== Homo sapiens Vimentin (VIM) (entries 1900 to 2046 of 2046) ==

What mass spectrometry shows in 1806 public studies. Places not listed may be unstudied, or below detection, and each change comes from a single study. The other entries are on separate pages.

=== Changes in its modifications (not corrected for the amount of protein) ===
• S51 phosphorylation (P08670): kinase-dead DYRK1A(K188R)-SFB vs wild-type DYRK1A-SFB overexpression [human RPE-1 retinal pigment epithelial cells]: 1.4-fold higher (n=4)
• S51 phosphorylation (P08670): differentiated adipocytes (solvent) vs preadipocytes [differentiated human SGBS adipocytes at day 12 vs human SGBS preadipocytes]: 12-fold lower (n=4)
• S51 phosphorylation (P08670): SCF (8 min) vs untreated [human skin-derived mast cells cultured from skin]: quantified only in SCF 8 min (n=3)
• S51 phosphorylation (P08670): SCF (30 min) vs untreated [human skin-derived mast cells cultured from skin]: quantified only in SCF 30 min (n=3)
• S51 phosphorylation (P08670): SCF (8 min) vs untreated [human skin-derived mast cells cultured from foreskin tissue]: quantified only in SCF 8 min (n=3)
• S51 phosphorylation (P08670): SCF (30 min) vs untreated [human skin-derived mast cells cultured from foreskin tissue]: quantified only in SCF 30 min (n=3)
• S51 phosphorylation (P08670): DYRK1A knockdown (doxycycline 72 h) vs same cells without doxycycline [human U251 glioblastoma cells carrying doxycycline-inducible shRNA]: 1.9-fold lower (n=4)
• S51 phosphorylation (P08670): ionizing irradiation vs untreated, urea lysis [human U2OS osteosarcoma cells]: 2.4-fold lower (n=3)
• S55 phosphorylation (P08670): calcium ionophore-derived EVs (30 min) vs PBS [human HMEC-1 microvascular endothelial cells]: 1.8-fold lower (n=3)
• S55 phosphorylation (P08670): overnight delay vs direct processing, both snap-frozen [mononuclear cells from acute myeloid leukemia patient blood, snap-frozen]: 7.5-fold higher (n=2)
• S55 phosphorylation (P08670): 18 nM carfilzomib (24 h) vs DMSO [human MM.1S multiple myeloma cells]: 7.1-fold higher (n=3)
• S55 phosphorylation (P08670): z-VAD-FMK added to carfilzomib vs carfilzomib alone [human MM.1S multiple myeloma cells]: 1.5-fold higher (n=3)
• S55 phosphorylation (P08670): copanlisib plus subasumstat (24 h) vs vehicle control (24 h) [human pancreatic ductal adenocarcinoma cells]: 1.8-fold lower (n=3)
• S55 phosphorylation (P08670): DYRK1A(WT)-SFB overexpression vs parental [human RPE-1 retinal pigment epithelial cells]: 2.3-fold lower (n=4)
• S55 phosphorylation (P08670): kinase-dead DYRK1A(K188R)-SFB vs wild-type DYRK1A-SFB overexpression [human RPE-1 retinal pigment epithelial cells]: 2.7-fold higher (n=4)
• S55 phosphorylation (P08670): differentiated adipocytes (solvent) vs preadipocytes [differentiated human SGBS adipocytes at day 12 vs human SGBS preadipocytes]: 13-fold lower (n=4)
• S55 phosphorylation (P08670): SCF (8 min) vs untreated [human skin-derived mast cells cultured from skin]: 2.6-fold lower (n=3)
• S55 phosphorylation (P08670): SCF (30 min) vs untreated [human skin-derived mast cells cultured from skin]: 2.4-fold lower (n=3)
• S55 phosphorylation (P08670): SCF (8 min) vs untreated [human skin-derived mast cells cultured from foreskin tissue]: 2.6-fold lower (n=3)
• S55 phosphorylation (P08670): SCF (30 min) vs untreated [human skin-derived mast cells cultured from foreskin tissue]: 2.4-fold lower (n=3)
• S56 phosphorylation (P08670): CT45 siRNA vs control siRNA, carboplatin [human 59M ovarian cancer cells]: 1.5-fold higher (n=4)
• S56 phosphorylation (P08670): 10% serum (10 min) vs untreated [human cardiac myocytes (HCM) in culture]: 1.6-fold lower (n=4)
• S56 phosphorylation (P08670): activation for 6 h vs unstimulated [human Jurkat T cells]: 1.8-fold higher (n=3)
• S56 phosphorylation (P08670): PIM3 overexpression vs control [human liver cancer cells]: 3.3-fold higher (n=3)
• S56 phosphorylation (P08670): MRTX1257 (24 h) vs DMSO [human MIA PaCa-2 pancreatic cancer cells]: 1.9-fold lower (n=4)
• S56 phosphorylation (P08670): 10% serum (10 min) vs untreated [human ML-1 cells]: 1.6-fold lower (n=4)
• S56 phosphorylation (P08670): USP7 inhibitor (4 h) vs untreated [human retinal pigment epithelial cells]: 1.3-fold higher (n=2)
• S56 phosphorylation (P08670): DYRK1B-SFB overexpression (doxycycline, 36 h) vs DYRK1B control line [human RPE1 epithelial cells]: 3.4-fold lower (n=2)
• S56 phosphorylation (P08670): DYRK1A(WT)-SFB overexpression vs parental [human RPE-1 retinal pigment epithelial cells]: 2.2-fold lower (n=4)
• S56 phosphorylation (P08670): kinase-dead DYRK1A(K188R)-SFB vs wild-type DYRK1A-SFB overexpression [human RPE-1 retinal pigment epithelial cells]: 2.7-fold higher (n=4)
• S56 phosphorylation (P08670): differentiated adipocytes (solvent) vs preadipocytes [differentiated human SGBS adipocytes at day 12 vs human SGBS preadipocytes]: 13-fold lower (n=4)
• S56 phosphorylation (P08670): 1 day vs 0 min of differentiation [human pluripotent stem cells differentiating into cerebral organoids]: 1.4-fold higher (n=4)
• S56 phosphorylation (P08670): 4 days vs 0 min of differentiation [human pluripotent stem cells differentiating into cerebral organoids]: 4.1-fold higher (n=4)
• S56 phosphorylation (P08670): 8 days vs 0 min of differentiation [human pluripotent stem cells differentiating into cerebral organoids]: 7-fold higher (n=4)
• S56 phosphorylation (P08670): LB-100 (4 µM, 12 h) vs untreated [human SW-480 colorectal adenocarcinoma cells]: 3.1-fold higher (n=4)
• S66 phosphorylation (P08670): vvDD-IL2 vaccinia virus infection vs mock [human PANC-1 pancreatic carcinoma cells]: 1.6-fold higher (n=4)
• S7 phosphorylation (P08670): monkeypox virus infection (24 h) vs mock [human foreskin fibroblast HFF-1 cells]: 2-fold lower (n=5)
• S7 phosphorylation (P08670): PIM3 overexpression vs control [human liver cancer cells]: 2.5-fold higher (n=3)
• S7 phosphorylation (P08670): cisplatin for 24 h vs untreated, V5-CT45 cells [human OVCAR5 ovarian cancer cells]: quantified only in CT45 untreated (n=4)
• S7 phosphorylation (P08670): vvDD-IL2 vaccinia virus infection vs mock [human PANC-1 pancreatic carcinoma cells]: 2.3-fold higher (n=4)
• S7 phosphorylation (P08670): okadaic acid vs untreated [human retinal pigment epithelial cells]: 2.7-fold higher (n=3)
• S7 phosphorylation (P08670): DYRK1B-SFB overexpression (doxycycline, 36 h) vs DYRK1B control line [human RPE1 epithelial cells]: 1.4-fold higher (n=2)
• S7 phosphorylation (P08670): 2 µM rosiglitazone vs solvent control [differentiated human SGBS adipocytes at day 12]: 2.7-fold higher (n=4)
• S7 phosphorylation (P08670): differentiated adipocytes (solvent) vs preadipocytes [differentiated human SGBS adipocytes at day 12 vs human SGBS preadipocytes]: 51-fold lower (n=4)
• S7 phosphorylation (P08670): SCF (8 min) vs untreated [human skin-derived mast cells cultured from skin]: 20-fold higher (n=3)
• S7 phosphorylation (P08670): LB-100 (4 µM, 12 h) vs untreated [human SW-480 colorectal adenocarcinoma cells]: 5.9-fold higher (n=4)
• S7 phosphorylation (P08670): trametinib (1 µM, 2 h) vs DMSO [human WM239a melanoma cells stably expressing BRAF V600E]: 9.6-fold lower (n=4)
• S72 phosphorylation (P08670): 10% serum (10 min) vs untreated [human cardiac myocytes (HCM) in culture]: 3.4-fold higher (n=4)
• S72 phosphorylation (P08670): prostaglandin E2 vs untreated [human primary CD8+ T cells]: 2.1-fold higher (n=5)
• S72 phosphorylation (P08670): VEGFA (5 min) vs untreated [human coronary artery endothelial cells in culture]: 4.9-fold higher (n=4)
• S72 phosphorylation (P08670): VEGFA (15 min) vs untreated [human coronary artery endothelial cells in culture]: 12-fold higher (n=4)
• S72 phosphorylation (P08670): 10% serum (10 min) vs untreated [human ML-1 cells]: 4.1-fold higher (n=4)
• S72 phosphorylation (P08670): USP7 inhibitor (4 h) vs untreated [human retinal pigment epithelial cells]: 1.5-fold higher (n=2)
• S72 phosphorylation (P08670): okadaic acid vs untreated [human retinal pigment epithelial cells]: 2-fold higher (n=3)
• S72 phosphorylation (P08670): DYRK1B-SFB overexpression (doxycycline, 36 h) vs DYRK1B control line [human RPE1 epithelial cells]: 1.3-fold lower (n=2)
• S72 phosphorylation (P08670): DYRK1A(WT)-SFB overexpression vs parental [human RPE-1 retinal pigment epithelial cells]: 1.4-fold lower (n=4)
• S72 phosphorylation (P08670): kinase-dead DYRK1A(K188R)-SFB vs wild-type DYRK1A-SFB overexpression [human RPE-1 retinal pigment epithelial cells]: 1.5-fold higher (n=4)
• S72 phosphorylation (P08670): differentiated adipocytes (solvent) vs preadipocytes [differentiated human SGBS adipocytes at day 12 vs human SGBS preadipocytes]: 3.3-fold lower (n=4)
• S72 phosphorylation (P08670): 1 day vs 0 min of differentiation [human pluripotent stem cells differentiating into cerebral organoids]: 1.8-fold higher (n=4)
• S72 phosphorylation (P08670): 4 days vs 0 min of differentiation [human pluripotent stem cells differentiating into cerebral organoids]: 7-fold higher (n=4)
• S72 phosphorylation (P08670): 8 days vs 0 min of differentiation [human pluripotent stem cells differentiating into cerebral organoids]: 11-fold higher (n=4)
• S72 phosphorylation (P08670): DYRK1A knockdown (doxycycline 72 h) vs same cells without doxycycline [human U251 glioblastoma cells carrying doxycycline-inducible shRNA]: 10-fold higher (n=4)
• S73 phosphorylation (P08670): Prostetin (250 nM, 1 h) vs DMSO, both stimulated with bFGF [human D425 medulloblastoma cells]: 1.3-fold higher (n=3)
• S73 phosphorylation (P08670): osimertinib-resistant AZR3 vs sensitive parental, both treated with 50 nM osimertinib for 1 h [human H1975 lung adenocarcinoma cells]: 1.8-fold higher (n=3)
• S73 phosphorylation (P08670): osimertinib-resistant AZR4 vs sensitive parental, both treated with 50 nM osimertinib for 1 h [human H1975 lung adenocarcinoma cells]: 1.5-fold higher (n=3)
• S73 phosphorylation (P08670): PIM3 overexpression vs control [human liver cancer cells]: 4.1-fold higher (n=3)
• S73 phosphorylation (P08670): ARS-1620 (24 h) vs DMSO [human MIA PaCa-2 pancreatic cancer cells grown in 3D ultra-low adherence culture]: 2.8-fold lower (n=3)
• S73 phosphorylation (P08670): MRTX1257 (24 h) vs DMSO [human MIA PaCa-2 pancreatic cancer cells]: 1.4-fold lower (n=4)
• S73 phosphorylation (P08670): 10% serum (10 min) vs untreated [human MIA PaCa-2 cells]: 2-fold higher (n=4)
• S73 phosphorylation (P08670): USP7 inhibitor (4 h) vs untreated [human retinal pigment epithelial cells]: 1.4-fold higher (n=2)
• S73 phosphorylation (P08670): DYRK1A(WT)-SFB overexpression vs parental [human RPE-1 retinal pigment epithelial cells]: 1.3-fold higher (n=4)
• S73 phosphorylation (P08670): LB-100 (4 µM, 12 h) vs untreated [human SW-480 colorectal adenocarcinoma cells]: 4.7-fold higher (n=4)
• S8 phosphorylation (P08670): vvDD-IL2 vaccinia virus infection vs mock [human PANC-1 pancreatic carcinoma cells]: 2.1-fold higher (n=4)
• S8 phosphorylation (P08670): okadaic acid vs untreated [human retinal pigment epithelial cells]: 3.3-fold higher (n=3)
• S8 phosphorylation (P08670): DYRK1B-SFB overexpression (doxycycline, 36 h) vs DYRK1B control line [human RPE1 epithelial cells]: 2.3-fold higher (n=2)
• S8 phosphorylation (P08670): kinase-dead DYRK1A(K188R)-SFB vs wild-type DYRK1A-SFB overexpression [human RPE-1 retinal pigment epithelial cells]: 1.4-fold higher (n=4)
• S83 phosphorylation (P08670): okadaic acid vs untreated [human retinal pigment epithelial cells]: 4.5-fold higher (n=3)
• S83 phosphorylation (P08670): DYRK1A(WT)-SFB overexpression vs parental [human RPE-1 retinal pigment epithelial cells]: 2-fold higher (n=4)
• S83 phosphorylation (P08670): kinase-dead DYRK1A(K188R)-SFB vs wild-type DYRK1A-SFB overexpression [human RPE-1 retinal pigment epithelial cells]: 1.9-fold lower (n=4)
• S83 phosphorylation (P08670): differentiated adipocytes (solvent) vs preadipocytes [differentiated human SGBS adipocytes at day 12 vs human SGBS preadipocytes]: 1.6-fold higher (n=4)
• S87 phosphorylation (P08670): vvDD-IL2 vaccinia virus infection vs mock [human PANC-1 pancreatic carcinoma cells]: 1.4-fold higher (n=4)
• S87 phosphorylation (P08670): okadaic acid vs untreated [human retinal pigment epithelial cells]: 49-fold higher (n=3)
• S9 phosphorylation (P08670): okadaic acid vs untreated [human retinal pigment epithelial cells]: 3.1-fold higher (n=3)
• S9 phosphorylation (P08670): DYRK1B-SFB overexpression (doxycycline, 36 h) vs DYRK1B control line [human RPE1 epithelial cells]: 1.4-fold higher (n=2)
• S9 phosphorylation (P08670): LB-100 (4 µM, 12 h) vs untreated [human SW-480 colorectal adenocarcinoma cells]: 1.9-fold higher (n=4)
• T20 phosphorylation (P08670): USP7 inhibitor (4 h) vs untreated [human retinal pigment epithelial cells]: 1.5-fold higher (n=2)
• T20 phosphorylation (P08670): okadaic acid vs untreated [human retinal pigment epithelial cells]: 4.1-fold higher (n=3)
• T20 and/or S22 phosphorylation (P08670): differentiated adipocytes (solvent) vs preadipocytes [differentiated human SGBS adipocytes at day 12 vs human SGBS preadipocytes]: quantified only in preadipocytes (n=4)
• T3 phosphorylation (P08670): monkeypox virus infection (24 h) vs mock [human foreskin fibroblast HFF-1 cells]: quantified only in mock 24 h (n=5)
• T3 phosphorylation (P08670): vvDD-IL2 vaccinia virus infection vs mock [human PANC-1 pancreatic carcinoma cells]: 2-fold higher (n=4)
• T327 phosphorylation (P08670): MRTX1257 (24 h) vs DMSO [human MIA PaCa-2 pancreatic cancer cells]: 1.7-fold higher (n=4)
• T327 phosphorylation (P08670): USP7 inhibitor (2 h) vs untreated [human retinal pigment epithelial cells]: 1.4-fold lower (n=3)
• T33 phosphorylation (P08670): USP7 inhibitor (2 h) vs untreated [human retinal pigment epithelial cells]: 1.4-fold higher (n=3)
• T33 phosphorylation (P08670): USP7 inhibitor (4 h) vs untreated [human retinal pigment epithelial cells]: 1.9-fold higher (n=2)
• T33 phosphorylation (P08670): okadaic acid vs untreated [human retinal pigment epithelial cells]: 5.1-fold higher (n=3)
• T336 phosphorylation (P08670): kinase-dead DYRK1A(K188R)-SFB vs wild-type DYRK1A-SFB overexpression [human RPE-1 retinal pigment epithelial cells]: 2.2-fold lower (n=4)
• T35 phosphorylation (P08670): USP7 inhibitor (2 h) vs untreated [human retinal pigment epithelial cells]: 1.6-fold higher (n=3)
• T35 phosphorylation (P08670): USP7 inhibitor (4 h) vs untreated [human retinal pigment epithelial cells]: 1.7-fold higher (n=2)
• T35 phosphorylation (P08670): okadaic acid vs untreated [human retinal pigment epithelial cells]: 1.4-fold higher (n=3)
• T35 phosphorylation (P08670): differentiated adipocytes (solvent) vs preadipocytes [differentiated human SGBS adipocytes at day 12 vs human SGBS preadipocytes]: 2.6-fold lower (n=4)
• T37 phosphorylation (P08670): differentiated adipocytes (solvent) vs preadipocytes [differentiated human SGBS adipocytes at day 12 vs human SGBS preadipocytes]: quantified only in preadipocytes (n=4)
• T426 phosphorylation (P08670): CT45 siRNA vs control siRNA, untreated [human 59M ovarian cancer cells]: 1.6-fold lower (n=4)
• T426 phosphorylation (P08670): CT45 siRNA vs control siRNA, carboplatin [human 59M ovarian cancer cells]: 2-fold lower (n=4)
• T426 phosphorylation (P08670): 10% serum (10 min) vs untreated [human cardiac myocytes (HCM) in culture]: 9.7-fold lower (n=4)
• T426 phosphorylation (P08670): activation for 6 h vs unstimulated [human Jurkat T cells]: 1.8-fold lower (n=3)
• T426 phosphorylation (P08670): M2a (M-CSF, then IL-4 and IL-13) vs M1 (GM-CSF, then LPS and IFN-γ) [primary human monocyte-derived macrophages differentiated in vitro from blood CD14+ monocytes]: 6.4-fold lower (n=4)
• T426 phosphorylation (P08670): differentiated adipocytes (solvent) vs preadipocytes [differentiated human SGBS adipocytes at day 12 vs human SGBS preadipocytes]: 1.9-fold higher (n=4)
• T436 phosphorylation (P08670): 10% serum (10 min) vs untreated [human cardiac myocytes (HCM) in culture]: 2.1-fold higher (n=4)
• T436 phosphorylation (P08670): monkeypox virus infection (24 h) vs mock [human foreskin fibroblast HFF-1 cells]: 2.3-fold higher (n=5)
• T436 phosphorylation (P08670): vvDD-IL2 vaccinia virus infection vs mock [human PANC-1 pancreatic carcinoma cells]: 2.3-fold higher (n=4)
• T436 phosphorylation (P08670): okadaic acid vs untreated [human retinal pigment epithelial cells]: 4.8-fold higher (n=3)
• T436 phosphorylation (P08670): kinase-dead DYRK1A(K188R)-SFB vs wild-type DYRK1A-SFB overexpression [human RPE-1 retinal pigment epithelial cells]: 1.5-fold higher (n=4)
• T436 phosphorylation (P08670): 2 µM rosiglitazone vs solvent control [differentiated human SGBS adipocytes at day 12]: 3.5-fold lower (n=4)
• T436 phosphorylation (P08670): differentiated adipocytes (solvent) vs preadipocytes [differentiated human SGBS adipocytes at day 12 vs human SGBS preadipocytes]: 3.8-fold higher (n=4)
• T436 phosphorylation (P08670): 4 days vs 0 min of differentiation [human pluripotent stem cells differentiating into cerebral organoids]: 2.5-fold higher (n=4)
• T436 phosphorylation (P08670): 8 days vs 0 min of differentiation [human pluripotent stem cells differentiating into cerebral organoids]: 3.9-fold higher (n=4)
• T446 phosphorylation (P08670): vvDD-IL2 vaccinia virus infection vs mock [human PANC-1 pancreatic carcinoma cells]: 1.5-fold higher (n=4)
• T458 phosphorylation (P08670): okadaic acid vs untreated [human retinal pigment epithelial cells]: 1.6-fold higher (n=3)
• T458 phosphorylation (P08670): DYRK1A(WT)-SFB overexpression vs parental [human RPE-1 retinal pigment epithelial cells]: 1.6-fold lower (n=4)
• T458 phosphorylation (P08670): kinase-dead DYRK1A(K188R)-SFB vs wild-type DYRK1A-SFB overexpression [human RPE-1 retinal pigment epithelial cells]: 1.7-fold higher (n=4)
• T48 phosphorylation (P08670): vvDD-IL2 vaccinia virus infection vs mock [human PANC-1 pancreatic carcinoma cells]: 1.5-fold lower (n=4)
• T63 phosphorylation (P08670): vvDD-IL2 vaccinia virus infection vs mock [human PANC-1 pancreatic carcinoma cells]: 1.5-fold higher (n=4)
• T63 phosphorylation (P08670): differentiated adipocytes (solvent) vs preadipocytes [differentiated human SGBS adipocytes at day 12 vs human SGBS preadipocytes]: quantified only in preadipocytes (n=4)
• T63 phosphorylation (P08670): regorafenib, selumetinib, vemurafenib and GDC-0994 combination vs vehicle [human SW620 colorectal carcinoma cells]: 1.8-fold lower (n=2)
• T63 phosphorylation (P08670): Src expression vs mock [human SW620 colon cancer cells transduced with retroviral vectors]: 6.3-fold higher (n=2)
• T94 phosphorylation (P08670): vvDD-IL2 vaccinia virus infection vs mock [human PANC-1 pancreatic carcinoma cells]: 2.4-fold higher (n=4)
• T99 phosphorylation (P08670): vvDD-IL2 vaccinia virus infection vs mock [human PANC-1 pancreatic carcinoma cells]: 4.9-fold higher (n=4)
• Y11 phosphorylation (P08670): vvDD-IL2 vaccinia virus infection vs mock [human PANC-1 pancreatic carcinoma cells]: 1.7-fold higher (n=4)
• Y11 phosphorylation (P08670): okadaic acid vs untreated [human retinal pigment epithelial cells]: 5.4-fold higher (n=3)
• Y117 phosphorylation (P08670): imatinib-resistant ImR vs parental K562, both drug-free [human K562 chronic myeloid leukemia cells and their imatinib-resistant derivative ImR]: 5.1-fold lower (n=4)
• Y117 phosphorylation (P08670): imatinib vs untreated in K562 [human K562 chronic myeloid leukemia cells and their imatinib-resistant derivative ImR]: 4.8-fold lower (n=4)
• Y117 phosphorylation (P08670): kinase-dead DYRK1A(K188R)-SFB vs wild-type DYRK1A-SFB overexpression [human RPE-1 retinal pigment epithelial cells]: 1.6-fold higher (n=4)
• Y117 phosphotyrosine (P08670): BTK L528W vs wild-type BTK, both DMSO-treated [human TMD8 lymphoma cells expressing BTK]: 2.6-fold lower (n=2)
• Y117 phosphotyrosine (P08670): pirtobrutinib vs DMSO in wild-type BTK cells [human TMD8 lymphoma cells expressing BTK]: 2.9-fold lower (n=2)
• Y117 phosphotyrosine (P08670): pirtobrutinib vs DMSO in BTK L528W cells [human TMD8 lymphoma cells expressing BTK]: 6.9-fold lower (n=3)
• Y291 phosphotyrosine (P08670): BTK L528W vs wild-type BTK, both DMSO-treated [human TMD8 lymphoma cells expressing BTK]: 1.6-fold lower (n=2)
• Y291 phosphotyrosine (P08670): pirtobrutinib vs DMSO in BTK L528W cells [human TMD8 lymphoma cells expressing BTK]: 1.6-fold lower (n=3)
• Y30 phosphorylation (P08670): imatinib-resistant ImR vs parental K562, both drug-free [human K562 chronic myeloid leukemia cells and their imatinib-resistant derivative ImR]: 4-fold lower (n=4)
• Y53 phosphotyrosine (P08670): CRP-XL (10 µg/ml, 5 min) vs resting [washed blood platelets from healthy adult volunteers]: 2.7-fold higher (n=5)
• Y53 phosphorylation (P08670): vvDD-IL2 vaccinia virus infection vs mock [human PANC-1 pancreatic carcinoma cells]: 1.4-fold higher (n=4)
• Y53 phosphorylation (P08670): DYRK1B-SFB overexpression (doxycycline, 36 h) vs DYRK1B control line [human RPE1 epithelial cells]: 1.5-fold lower (n=2)
• Y53 phosphorylation (P08670): regorafenib, selumetinib, vemurafenib and GDC-0994 combination vs vehicle [human SW620 colorectal carcinoma cells]: 1.6-fold lower (n=2)
• Y53 phosphorylation (P08670): trametinib (1 µM, 2 h) vs DMSO [human WM239a melanoma cells stably expressing BRAF V600E]: 3-fold lower (n=4)
• Y61 phosphorylation (P08670): vvDD-IL2 vaccinia virus infection vs mock [human PANC-1 pancreatic carcinoma cells]: 1.9-fold higher (n=4)
• Y61 phosphorylation (P08670): DYRK1B-SFB overexpression (doxycycline, 36 h) vs DYRK1B control line [human RPE1 epithelial cells]: 1.4-fold higher (n=2)
• Y61 phosphorylation (P08670): DYRK1A(WT)-SFB overexpression vs parental [human RPE-1 retinal pigment epithelial cells]: 1.7-fold lower (n=4)
• Y61 phosphorylation (P08670): kinase-dead DYRK1A(K188R)-SFB vs wild-type DYRK1A-SFB overexpression [human RPE-1 retinal pigment epithelial cells]: 1.4-fold higher (n=4)